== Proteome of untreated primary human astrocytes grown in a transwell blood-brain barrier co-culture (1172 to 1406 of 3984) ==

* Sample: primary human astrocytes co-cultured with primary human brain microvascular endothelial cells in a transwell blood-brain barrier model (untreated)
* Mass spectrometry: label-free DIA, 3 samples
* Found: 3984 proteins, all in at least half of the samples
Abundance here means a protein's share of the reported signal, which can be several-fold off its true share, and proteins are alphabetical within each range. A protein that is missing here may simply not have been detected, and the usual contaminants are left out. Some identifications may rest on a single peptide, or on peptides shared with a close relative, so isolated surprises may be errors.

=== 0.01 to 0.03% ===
* ABCD3, ATP-binding cassette sub-family D member 3
* ACAA1, 3-ketoacyl-CoA thiolase, peroxisomal
* ACACA, Acetyl-CoA carboxylase 1
* ACADM, Medium-chain specific acyl-CoA dehydrogenase, mitochondrial
* ACAT2, Acetyl-CoA acetyltransferase, cytosolic
* ACOT9, Acyl-coenzyme A thioesterase 9, mitochondrial
* ACOX1, Peroxisomal acyl-coenzyme A oxidase 1
* ACP2, Lysosomal acid phosphatase
* ADAM10, Disintegrin and metalloproteinase domain-containing protein 10
* AGRN, Agrin
* AIMP1, Aminoacyl tRNA synthase complex-interacting multifunctional protein 1
* AIMP2, Aminoacyl tRNA synthase complex-interacting multifunctional protein 2
* AP1G1, AP-1 complex subunit gamma-1
* AP3D1, AP-3 complex subunit delta-1
* AP3S1, AP-3 complex subunit sigma-1
* APBA1, Amyloid-beta A4 precursor protein-binding family A member 1
* API5, Apoptosis inhibitor 5
* ARL3, ADP-ribosylation factor-like protein 3
* ASAH1, Acid ceramidase
* ASNS, Asparagine synthetase [glutamine-hydrolyzing]
* ASPH, Aspartyl/asparaginyl beta-hydroxylase
* ATP2B4, Plasma membrane calcium-transporting ATPase 4
* ATP5MK, ATP synthase F(0) complex subunit k, mitochondrial
* ATP5PF, ATP synthase peripheral stalk subunit F6, mitochondrial
* ATP6V0A1, V-type proton ATPase 116 kDa subunit a 1
* ATP6V1G1, V-type proton ATPase subunit G 1
* BAG6, Large proline-rich protein BAG6
* BCAP31, B-cell receptor-associated protein 31
* BID, BH3-interacting domain death agonist
* BLMH, Bleomycin hydrolase
* BTF3, Transcription factor BTF3
* C1QBP, Complement component 1 Q subcomponent-binding protein, mitochondrial
* CAMK2D, Calcium/calmodulin-dependent protein kinase type II subunit delta
* CAPG, Macrophage-capping protein
* CARS1, Cysteine--tRNA ligase, cytoplasmic
* CASP6, Caspase-6
* CBFB, Core-binding factor subunit beta
* CCAR2, Cell cycle and apoptosis regulator protein 2
* CD276, CD276 antigen
* CDH2, Cadherin-2
* CEP170, Centrosomal protein of 170 kDa
* CEP290, Centrosomal protein of 290 kDa
* CEPT1, Choline/ethanolaminephosphotransferase 1
* CHRNE, Acetylcholine receptor subunit epsilon
* CIAO1, Probable cytosolic iron-sulfur protein assembly protein CIAO1
* CIAO2B, Cytosolic iron-sulfur assembly component 2B
* CLNS1A, Methylosome subunit pICln
* CNP, 2',3'-cyclic-nucleotide 3'-phosphodiesterase
* COASY, Bifunctional coenzyme A synthase
* COL2A1, Collagen alpha-1(II) chain
* COL6A2, Collagen alpha-2(VI) chain
* COPG2, Coatomer subunit gamma-2
* COPS6, COP9 signalosome complex subunit 6
* CPOX, Oxygen-dependent coproporphyrinogen-III oxidase, mitochondrial
* CSNK2A1, Casein kinase II subunit alpha
* CSRP2, Cysteine and glycine-rich protein 2
* CTBP1, C-terminal-binding protein 1
* CTNNB1, Catenin beta-1
* CYB5R1, NADH-cytochrome b5 reductase 1
* CYP51A1, Lanosterol 14-alpha demethylase
* DCTN4, Dynactin subunit 4
* DCXR, L-xylulose reductase
* DDX21, Nucleolar RNA helicase 2
* DERL1, Derlin-1
* DNAJC3, DnaJ homolog subfamily C member 3
* DNAJC7, DnaJ homolog subfamily C member 7
* DYNC1LI1, Cytoplasmic dynein 1 light intermediate chain 1
* ECH1, Delta(3,5)-Delta(2,4)-dienoyl-CoA isomerase, mitochondrial
* ECHDC1, Ethylmalonyl-CoA decarboxylase
* EHD1, EH domain-containing protein 1
* EHD2, EH domain-containing protein 2
* EIF3E, Eukaryotic translation initiation factor 3 subunit E
* EIF3J, Eukaryotic translation initiation factor 3 subunit J
* EIF3K, Eukaryotic translation initiation factor 3 subunit K
* EIF4E, Eukaryotic translation initiation factor 4E
* EIF5B, Eukaryotic translation initiation factor 5B
* EMC6, ER membrane protein complex subunit 6
* EPHA2, Ephrin type-A receptor 2
* ERBB2, Receptor tyrosine-protein kinase erbB-2
* FAH, Fumarylacetoacetase
* FDXR, NADPH:adrenodoxin oxidoreductase, mitochondrial
* FHL3, Four and a half LIM domains protein 3
* FIS1, Mitochondrial fission 1 protein
* FTH1, Ferritin heavy chain
* GBE1, 1,4-alpha-glucan-branching enzyme
* GFUS, GDP-L-fucose synthase
* GIT2, ARF GTPase-activating protein GIT2
* GLS, Glutaminase kidney isoform, mitochondrial
* GMPPB, Mannose-1-phosphate guanylyltransferase catalytic subunit beta
* GNA11, Guanine nucleotide-binding protein subunit alpha-11
* GPAA1, GPI-anchor transamidase component GPAA1
* GPS1, COP9 signalosome complex subunit 1
* GPX1, Glutathione peroxidase 1
* GPX8, Probable glutathione peroxidase 8
* GRHPR, Glyoxylate reductase/hydroxypyruvate reductase
* GRSF1, G-rich sequence factor 1
* HADH, Hydroxyacyl-coenzyme A dehydrogenase, mitochondrial
* HDGF, Hepatoma-derived growth factor
* HEBP2, Heme-binding protein 2
* HLA-DPA1, HLA class II histocompatibility antigen, DP alpha 1 chain
* HPCAL1, Hippocalcin-like protein 1
* HSD17B12, Very-long-chain 3-oxoacyl-CoA reductase
* HUWE1, E3 ubiquitin-protein ligase HUWE1
* IARS2, Isoleucine--tRNA ligase, mitochondrial
* INA, Alpha-internexin
* IPO4, Importin-4
* IVD, Isovaleryl-CoA dehydrogenase, mitochondrial
* KHDRBS3, KH domain-containing, RNA-binding, signal transduction-associated protein 3
* KTN1, Kinectin
* LAMTOR5, Ragulator complex protein LAMTOR5
* LANCL1, Glutathione S-transferase LANCL1
* LGALS3BP, Galectin-3-binding protein
* LIN7C, Protein lin-7 homolog C
* LONP1, Lon protease homolog, mitochondrial
* LYPLA2, Acyl-protein thioesterase 2
* M6PR, Cation-dependent mannose-6-phosphate receptor
* MAGED2, Melanoma-associated antigen D2
* MAP1A, Microtubule-associated protein 1A
* MAP3K4, Mitogen-activated protein kinase kinase kinase 4
* MAP4K4, Mitogen-activated protein kinase kinase kinase kinase 4
* MAPK14, Mitogen-activated protein kinase 14
* ME1, NADP-dependent malic enzyme
* MESD, LRP chaperone MESD
* MET, Hepatocyte growth factor receptor
* MGST1, Microsomal glutathione S-transferase 1
* MICAL1, [F-actin]-monooxygenase MICAL1
* MIEN1, Migration and invasion enhancer 1
* MRC2, C-type mannose receptor 2
* MRPL17, Large ribosomal subunit protein bL17m
* MRPL3, Large ribosomal subunit protein uL3m
* MT-ATP6, ATP synthase F(0) complex subunit a
* MTDH, Protein LYRIC
* MTPN, Myotrophin
* NCKAP5L, Nck-associated protein 5-like
* NDUFA5, NADH dehydrogenase [ubiquinone] 1 alpha subcomplex subunit 5
* NDUFAF7, Protein arginine methyltransferase NDUFAF7, mitochondrial
* NDUFS7, NADH dehydrogenase [ubiquinone] iron-sulfur protein 7, mitochondrial
* NEXN, Nexilin
* NIPSNAP1, Protein NipSnap homolog 1
* NOP2, 28S rRNA (cytosine(4447)-C(5))-methyltransferase
* NPLOC4, Nuclear protein localization protein 4 homolog
* NRAS, GTPase NRas
* NRBP1, Nuclear receptor-binding protein
* NSUN2, RNA cytosine C(5)-methyltransferase NSUN2
* NUCB1, Nucleobindin-1
* NUDT4, Diphosphoinositol polyphosphate phosphohydrolase 2
* NXN, Nucleoredoxin
* OFD1, Centriole and centriolar satellite protein OFD1
* P3H3, Prolyl 3-hydroxylase 3
* PAIP1, Polyadenylate-binding protein-interacting protein 1
* PARP4, Protein mono-ADP-ribosyltransferase PARP4
* PCYT1A, Choline-phosphate cytidylyltransferase A
* PFAS, Phosphoribosylformylglycinamidine synthase
* PFDN1, Prefoldin subunit 1
* PIGK, GPI-anchor transamidase
* PLAA, Phospholipase A-2-activating protein
* PML, Protein PML
* PMPCA, Mitochondrial-processing peptidase subunit alpha
* POTEJ, POTE ankyrin domain family member J
* PPFIBP1, Liprin-beta-1
* PRCP, Lysosomal Pro-X carboxypeptidase
* PREP, Prolyl endopeptidase
* PSMD4, 26S proteasome non-ATPase regulatory subunit 4
* PSME2, Proteasome activator complex subunit 2
* PTPA, Serine/threonine-protein phosphatase 2A activator
* PTPN11, Tyrosine-protein phosphatase non-receptor type 11
* PUF60, Poly(U)-binding-splicing factor PUF60
* PYGL, Glycogen phosphorylase, liver form
* RAB14, Ras-related protein Rab-14
* RAB5C, Ras-related protein Rab-5C
* RAP1GDS1, Rap1 GTPase-GDP dissociation stimulator 1
* RBM14, RNA-binding protein 14
* RCC1, Regulator of chromosome condensation
* RCC2, Protein RCC2
* RELA, Transcription factor p65
* REXO2, Oligoribonuclease, mitochondrial
* RPS24, Small ribosomal subunit protein eS24
* RTRAF, RNA transcription, translation and transport factor protein
* SAFB, Scaffold attachment factor B1
* SEC14L2, SEC14-like protein 2
* SEC63, Translocation protein SEC63 homolog
* SERBP1, SERPINE1 mRNA-binding protein 1
* SF3B4, Splicing factor 3B subunit 4
* SH3BP4, SH3 domain-binding protein 4
* SH3GLB1, Endophilin-B1
* SKIC8, Superkiller complex protein 8
* SLC25A1, Tricarboxylate transport protein, mitochondrial
* SLC25A13, Electrogenic aspartate/glutamate antiporter SLC25A13, mitochondrial
* SLC25A22, Mitochondrial glutamate carrier 1
* SLC25A24, Mitochondrial adenyl nucleotide antiporter SLC25A24
* SMAD3, Mothers against decapentaplegic homolog 3
* SNRPA, U1 small nuclear ribonucleoprotein A
* SNX1, Sorting nexin-1
* SNX12, Sorting nexin-12
* SOD2, Superoxide dismutase [Mn], mitochondrial
* SON, Protein SON
* SORD, Sorbitol dehydrogenase
* SOS1, Son of sevenless homolog 1
* SPTLC1, Serine palmitoyltransferase 1
* SRP68, Signal recognition particle subunit SRP68
* STAT1, Signal transducer and activator of transcription 1-alpha/beta
* SUCLG1, Succinate--CoA ligase [ADP/GDP-forming] subunit alpha, mitochondrial
* SUPT16H, FACT complex subunit SPT16
* SVIL, Supervillin
* TECR, Very-long-chain enoyl-CoA reductase
* TIA1, Cytotoxic granule associated RNA binding protein TIA1
* TIMM8A, Mitochondrial import inner membrane translocase subunit Tim8 A
* TIPRL, TIP41-like protein
* TM9SF4, Transmembrane 9 superfamily member 4
* TMED10, Transmembrane emp24 domain-containing protein 10
* TMEM165, Putative divalent cation/proton antiporter TMEM165
* TOLLIP, Toll-interacting protein
* TOMM22, Mitochondrial import receptor subunit TOM22 homolog
* TOMM34, Mitochondrial import receptor subunit TOM34
* TOMM40, Mitochondrial import receptor subunit TOM40 homolog
* TOR1A, Torsin-1A
* TOR1AIP1, Torsin-1A-interacting protein 1
* TPP2, Tripeptidyl-peptidase 2
* TRA2A, Transformer-2 protein homolog alpha
* TRA2B, Transformer-2 protein homolog beta
* TRIM25, E3 ubiquitin/ISG15 ligase TRIM25
* TWF1, Twinfilin-1
* TWF2, Twinfilin-2
* UBAP2L, Ubiquitin-associated protein 2-like
* UBE2Z, Ubiquitin-conjugating enzyme E2 Z
* UBLCP1, Ubiquitin-like domain-containing CTD phosphatase 1
* UBQLN1, Ubiquilin-1
* UBR4, E3 ubiquitin-protein ligase UBR4
* UFC1, Ubiquitin-fold modifier-conjugating enzyme 1
* UFD1, Ubiquitin recognition factor in ER-associated degradation protein 1
* VAMP3, Vesicle-associated membrane protein 3
* VASP, Vasodilator-stimulated phosphoprotein
* VPS29, Vacuolar protein sorting-associated protein 29
* WDR18, WD repeat-containing protein 18

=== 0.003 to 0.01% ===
* AAMP, Angio-associated migratory cell protein